**CTR9 – CTR9 homolog, Paf1/RNA polymerase II complex component in Chlorocebus sabaeus**

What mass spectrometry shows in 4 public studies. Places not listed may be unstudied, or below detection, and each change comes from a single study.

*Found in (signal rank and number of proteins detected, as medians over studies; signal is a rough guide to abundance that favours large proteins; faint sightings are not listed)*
- Vero E6 cells	#1900 of 5100 (2 studies, 1200 to 2500)
- Vero E6 cells (Chlorocebus sabaeus with Severe acute respiratory syndrome coronavirus 2)	#1800 of 4400 (3 studies, 1400 to 2200)
- COS-7 cells	#2500 of 7900 (1 study)